ENO1 Enolase 1, Zea mays [P26301]

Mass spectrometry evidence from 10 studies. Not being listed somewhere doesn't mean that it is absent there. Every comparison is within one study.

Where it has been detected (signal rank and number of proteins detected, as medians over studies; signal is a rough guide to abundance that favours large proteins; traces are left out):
  embryo  no. 2 of 1700 (1 study)
  root (Zea mays with Herbaspirillum seropedicae)  no. 8 of 1000 (1 study)
  root  no. 10 of 1000 (4 studies, 3 to 14)
  callus  no. 31 of 1400 (1 study)
  leaf  no. 32 of 1400 (2 studies, 16 to 47)
  leaf (Zea mays with Bipolaris maydis)  no. 110 of 680 (1 study)

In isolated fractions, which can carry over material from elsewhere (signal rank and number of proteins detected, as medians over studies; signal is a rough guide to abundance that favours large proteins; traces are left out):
  root apoplast, apoplastic fluid  no. 4 of 1200 (1 study)
  root, soluble fraction  no. 42 of 1100 (1 study)
  leaf, depleted of abundant proteins  no. 590 of 2100 (1 study)

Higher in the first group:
  callus induced in culture from mature zygotic embryos of maize Tuxpeño VS-535 vs mature zygotic embryos of maize Tuxpeño VS-535; callus induced from mature embryo (one month) vs mature embryo: 2x (n=3)

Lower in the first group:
  callus induced in culture from immature zygotic embryos of maize Tuxpeño VS-535 vs immature zygotic embryos of maize Tuxpeño VS-535; callus induced from immature embryo (one month) vs immature embryo: 1.6x (n=3)
  mature zygotic embryos of maize Tuxpeño VS-535 vs immature zygotic embryos of maize Tuxpeño VS-535; mature embryo vs immature embryo: 1.9x (n=3)